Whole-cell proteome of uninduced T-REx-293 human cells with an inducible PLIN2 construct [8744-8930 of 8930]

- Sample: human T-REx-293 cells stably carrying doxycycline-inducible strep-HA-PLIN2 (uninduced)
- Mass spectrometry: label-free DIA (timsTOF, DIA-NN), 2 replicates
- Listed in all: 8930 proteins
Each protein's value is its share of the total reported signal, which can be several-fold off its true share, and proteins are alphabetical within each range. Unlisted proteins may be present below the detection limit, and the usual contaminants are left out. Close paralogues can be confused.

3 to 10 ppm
- ARHGEF17 (Rho guanine nucleotide exchange factor 17) [Q96PE2]
- CEP68 (Centrosomal protein of 68 kDa) [Q76N32]
- FAM161A (Protein FAM161A) [Q3B820]
- IL1RAP (Interleukin-1 receptor accessory protein) [Q9NPH3]
- MDK (Midkine) [P21741]
- MYORG (Myogenesis-regulating glycosidase) [Q6NSJ0]
- SUPT4H1 (Transcription elongation factor SPT4) [P63272]
- ZNF529 (Zinc finger protein 529) [Q6P280]

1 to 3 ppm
- ACVR1 (Activin receptor type-1) [Q04771]
- AFF3 (AF4/FMR2 family member 3) [P51826]
- AFG1L (AFG1-like ATPase) [Q8WV93]
- AKAP5 (A-kinase anchor protein 5) [P24588]
- ALDH1A1 (Aldehyde dehydrogenase 1A1) [P00352]
- ANGPTL3 (Angiopoietin-related protein 3) [Q9Y5C1]
- ANKRA2 (Ankyrin repeat family A protein 2) [Q9H9E1]
- AP1AR (AP-1 complex-associated regulatory protein) [Q63HQ0]
- APEX2 (DNA-(apurinic or apyrimidinic site) endonuclease 2) [Q9UBZ4]
- ARHGEF35/ARHGEF5 (Rho guanine nucleotide exchange factor 35) [A5YM69]
- ARL4A (ADP-ribosylation factor-like protein 4A) [P40617]
- BAHCC1 (BAH and coiled-coil domain-containing protein 1) [Q9P281]
- BARX2 (Homeobox protein BarH-like 2) [Q9UMQ3]
- BHLHE40 (Class E basic helix-loop-helix protein 40) [O14503]
- BICRAL (BRD4-interacting chromatin-remodeling complex-associated protein-like) [Q6AI39]
- BIN1 (Myc box-dependent-interacting protein 1) [O00499]
- BMPR2 (Bone morphogenetic protein receptor type-2) [Q13873]
- BTBD7 (BTB/POZ domain-containing protein 7) [Q9P203]
- CALB1 (Calbindin) [P05937]
- CARD10 (Caspase recruitment domain-containing protein 10) [Q9BWT7]
- CARD6 (Caspase recruitment domain-containing protein 6) [Q9BX69]
- CCDC120 (Coiled-coil domain-containing protein 120) [Q96HB5]
- CDC42BPG (Serine/threonine-protein kinase MRCK gamma) [Q6DT37]
- CDCP1 (CUB domain-containing protein 1) [Q9H5V8]
- CDON (Cell adhesion molecule-related/down-regulated by oncogenes) [Q4KMG0]
- CFAP418 (Cilia- and flagella-associated protein 418) [Q96NL8]
- CHST7 (Carbohydrate sulfotransferase 7) [Q9NS84]
- CITED2 (Cbp/p300-interacting transactivator 2) [Q99967]
- CNTLN (Centlein) [Q9NXG0]
- CT47A1 (Cancer/testis antigen 47A) [Q5JQC4]
- CTSH (Pro-cathepsin H) [P09668]
- CTSV (Cathepsin L2) [O60911]
- DGKQ (Diacylglycerol kinase theta) [P52824]
- DPY19L4 (Probable C-mannosyltransferase DPY19L4) [Q7Z388]
- EMP3 (Epithelial membrane protein 3) [P54852]
- ENTPD5 (Nucleoside diphosphate phosphatase ENTPD5) [O75356]
- FA2H (Fatty acid 2-hydroxylase) [Q7L5A8]
- FAM111A (Serine protease FAM111A) [Q96PZ2]
- FANCC (Fanconi anemia group C protein) [Q00597]
- FBLN5 (Fibulin-5) [Q9UBX5]
- FOXL2 (Forkhead box protein L2) [P58012]
- FOXP2 (Forkhead box protein P2) [O15409]
- FYB1 (FYN-binding protein 1) [O15117]
- GAB2 (GRB2-associated-binding protein 2) [Q9UQC2]
- GABPB2 (GA-binding protein subunit beta-2) [Q8TAK5]
- GALNT6 (Polypeptide N-acetylgalactosaminyltransferase 6) [Q8NCL4]
- GAS6 (Growth arrest-specific protein 6) [Q14393]
- GAS8 (Dynein regulatory complex subunit 4) [O95995]
- GLI4 (Zinc finger protein GLI4) [P10075]
- GLMP (Glycosylated lysosomal membrane protein) [Q8WWB7]
- GNG10 (Guanine nucleotide-binding protein G(I)/G(S)/G(O) subunit gamma-10) [P50151]
- GPATCH3 (G patch domain-containing protein 3) [Q96I76]
- GPX3 (Glutathione peroxidase 3) [P22352]
- GSTM2 (Glutathione S-transferase Mu 2) [P28161]
- HOXB4 (Homeobox protein Hox-B4) [P17483]
- HPS1 (BLOC-3 complex member HPS1) [Q92902]
- HTRA1 (Serine protease HTRA1) [Q92743]
- HYKK (Hydroxylysine kinase) [A2RU49]
- IGFBP2 (Insulin-like growth factor-binding protein 2) [P18065]
- IRF2 (Interferon regulatory factor 2) [P14316]
- ITGB8 (Integrin beta-8) [P26012]
- JMJD7 (Bifunctional peptidase and (3S)-lysyl hydroxylase JMJD7) [P0C870]
- KCTD20 (BTB/POZ domain-containing protein KCTD20) [Q7Z5Y7]
- KDELR1 (ER lumen protein-retaining receptor 1) [P24390]
- KDM4C (Lysine-specific demethylase 4C) [Q9H3R0]
- KLHL23 (Kelch-like protein 23) [Q8NBE8]
- KLHL36 (Kelch-like protein 36) [Q8N4N3]
- KMT5B (Histone-lysine N-methyltransferase KMT5B) [Q4FZB7]
- LOXL2 (Lysyl oxidase homolog 2) [Q9Y4K0]
- LRRC8B (Volume-regulated anion channel subunit LRRC8B) [Q6P9F7]
- MAPK6 (Mitogen-activated protein kinase 6) [Q16659]
- MARK4 (MAP/microtubule affinity-regulating kinase 4) [Q96L34]
- MAT1A (S-adenosylmethionine synthase isoform type-1) [Q00266]
- METTL25B (Methyltransferase-like protein 25B) [Q96FB5]
- MICALL2 (MICAL-like protein 2) [Q8IY33]
- MTCL3 (Microtubule cross-linking factor 3) [Q5TF21]
- MYNN (Myoneurin) [Q9NPC7]
- NAA80 (N-alpha-acetyltransferase 80) [Q93015]
- NAB2 (NGFI-A-binding protein 2) [Q15742]
- NBDY (Negative regulator of P-body association) [A0A0U1RRE5]
- NECTIN3 (Nectin-3) [Q9NQS3]
- NEIL1 (Endonuclease 8-like 1) [Q96FI4]
- NKD2 (Protein naked cuticle homolog 2) [Q969F2]
- NMI (N-myc-interactor) [Q13287]
- NMU (Neuromedin-U) [P48645]
- NPEPL1 (Probable aminopeptidase NPEPL1) [Q8NDH3]
- NPHP1 (Nephrocystin-1) [O15259]
- NUDT18 (8-oxo-dGDP phosphatase NUDT18) [Q6ZVK8]
- OPLAH (5-oxoprolinase) [O14841]
- PCDHGA9 (Protocadherin gamma-A9) [Q9Y5G4]
- PDZRN3 (E3 ubiquitin-protein ligase PDZRN3) [Q9UPQ7]
- PITX1 (Pituitary homeobox 1) [P78337]
- PKD2 (Polycystin-2) [Q13563]
- PKIB (cAMP-dependent protein kinase inhibitor beta) [Q9C010]
- PLCL1 (Inactive phospholipase C-like protein 1) [Q15111]
- PLEKHA2 (Pleckstrin homology domain-containing family A member 2) [Q9HB19]
- POC1A (POC1 centriolar protein homolog A) [Q8NBT0]
- POLR1H (DNA-directed RNA polymerase I subunit RPA12) [Q9P1U0]
- POP5 (Ribonuclease P/MRP protein subunit POP5) [Q969H6]
- PPRC1 (Peroxisome proliferator-activated receptor gamma coactivator-related protein 1) [Q5VV67]
- PRSS23 (Serine protease 23) [O95084]
- PTGS2 (Prostaglandin G/H synthase 2) [P35354]
- PTPN18 (Tyrosine-protein phosphatase non-receptor type 18) [Q99952]
- R3HDM4 (R3H domain-containing protein 4) [Q96D70]
- RAB3IL1 (Guanine nucleotide exchange factor for Rab-3A) [Q8TBN0]
- RAPGEF5 (Rap guanine nucleotide exchange factor 5) [Q92565]
- RARA (Retinoic acid receptor alpha) [P10276]
- RASSF1 (Ras association domain-containing protein 1) [Q9NS23]
- RBKS (Ribokinase) [Q9H477]
- RBM48 (RNA-binding protein 48) [Q5RL73]
- RGL2 (Ral guanine nucleotide dissociation stimulator-like 2) [O15211]
- RILP (Rab-interacting lysosomal protein) [Q96NA2]
- RNFT2 (E3 ubiquitin-protein ligase RNFT2) [Q96EX2]
- RPS6KC1 (Ribosomal protein S6 kinase delta-1) [Q96S38]
- SEMA6D (Semaphorin-6D) [Q8NFY4]
- SH3BP2 (SH3 domain-binding protein 2) [P78314]
- SLC11A2 (Natural resistance-associated macrophage protein 2) [P49281]
- SNAP91 (Clathrin coat assembly protein AP180) [O60641]
- SORCS2 (VPS10 domain-containing receptor SorCS2) [Q96PQ0]
- SOX12 (Transcription factor SOX-12) [O15370]
- SOX5/SOX6 (Transcription factor SOX-5) [P35711]
- SP4 (Transcription factor Sp4) [Q02446]
- SPRING1 (SREBP regulating gene protein) [Q9H741]
- SRGAP3 (SLIT-ROBO Rho GTPase-activating protein 3) [O43295]
- SSX2 (Protein SSX2) [Q16385]
- ST6GAL1 (Beta-galactoside alpha-2,6-sialyltransferase 1) [P15907]
- STK36 (Serine/threonine-protein kinase 36) [Q9NRP7]
- STRADB (STE20-related kinase adapter protein beta) [Q9C0K7]
- TAF4B (Transcription initiation factor TFIID subunit 4B) [Q92750]
- TBC1D14 (TBC1 domain family member 14) [Q9P2M4]
- TBX2 (T-box transcription factor TBX2) [Q13207]
- TEAD4 (Transcriptional enhancer factor TEF-3) [Q15561]
- TFDP2 (Transcription factor Dp-2) [Q14188]
- TFEB (Transcription factor EB) [P19484]
- THAP10 (THAP domain-containing protein 10) [Q9P2Z0]
- THRA (Thyroid hormone receptor alpha) [P10827]
- TIAM2 (Rho guanine nucleotide exchange factor TIAM2) [Q8IVF5]
- TLNRD1 (Talin rod domain-containing protein 1) [Q9H1K6]
- TMCO4 (Transmembrane and coiled-coil domain-containing protein 4) [Q5TGY1]
- TMEM120B (Transmembrane protein 120B) [A0PK00]
- TMEM87B (Transmembrane protein 87B) [Q96K49]
- TNFAIP2 (Tumor necrosis factor alpha-induced protein 2) [Q03169]
- TRERF1 (Transcriptional-regulating factor 1) [Q96PN7]
- TREX1 (Three-prime repair exonuclease 1) [Q9NSU2]
- TRIB3 (Tribbles homolog 3) [Q96RU7]
- TRIM29 (Tripartite motif-containing protein 29) [Q14134]
- TRMT12 (tRNA wybutosine-synthesizing protein 2 homolog) [Q53H54]
- TSPAN10 (Tetraspanin-10) [Q9H1Z9]
- TSTD2 (Thiosulfate sulfurtransferase/rhodanese-like domain-containing protein 2) [Q5T7W7]
- TUSC1 (Tumor suppressor candidate gene 1 protein) [Q2TAM9]
- TXNIP (Thioredoxin-interacting protein) [Q9H3M7]
- UBE2L6 (Ubiquitin/ISG15-conjugating enzyme E2 L6) [O14933]
- VCPKMT (Protein N-lysine methyltransferase METTL21D) [Q9H867]
- WT1 (Wilms tumor protein) [P19544]
- WWC3 (Protein WWC3) [Q9ULE0]
- ZBTB4 (Zinc finger and BTB domain-containing protein 4) [Q9P1Z0]
- ZDHHC12 (Palmitoyltransferase ZDHHC12) [Q96GR4]
- ZFPM1 (Zinc finger protein ZFPM1) [Q8IX07]
- ZFPM2 (Zinc finger protein ZFPM2) [Q8WW38]
- ZMIZ1 (Zinc finger MIZ domain-containing protein 1) [Q9ULJ6]
- ZNF136 (Zinc finger protein 136) [P52737]
- ZNF286B/ZNF286A (Putative zinc finger protein 286B) [P0CG31]
- ZNF407 (Zinc finger protein 407) [Q9C0G0]
- ZNF551 (Zinc finger protein 551) [Q7Z340]
- ZNF777 (Zinc finger protein 777) [Q9ULD5]
- ZSCAN5A (Zinc finger and SCAN domain-containing protein 5A) [Q9BUG6]
- ZSWIM9 (Uncharacterized protein ZSWIM9) [Q86XI8]

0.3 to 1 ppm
- ABHD3 (Phospholipase ABHD3) [Q8WU67]
- C6orf136 (Uncharacterized protein C6orf136) [Q5SQH8]
- CASP9 (Caspase-9) [P55211]
- IFIT3 (Interferon-induced protein with tetratricopeptide repeats 3) [O14879]
- IGFBP7 (Insulin-like growth factor-binding protein 7) [Q16270]
- KCNK1 (Potassium channel subfamily K member 1) [O00180]
- MGLL (Monoglyceride lipase) [Q99685]
- NRIP1 (Nuclear receptor-interacting protein 1) [P48552]
- POC1B (POC1 centriolar protein homolog B) [Q8TC44]
- SMOX (Spermine oxidase) [Q9NWM0]
- STAR (Steroidogenic acute regulatory protein, mitochondrial) [P49675]
- ZNF772 (Zinc finger protein 772) [Q68DY9]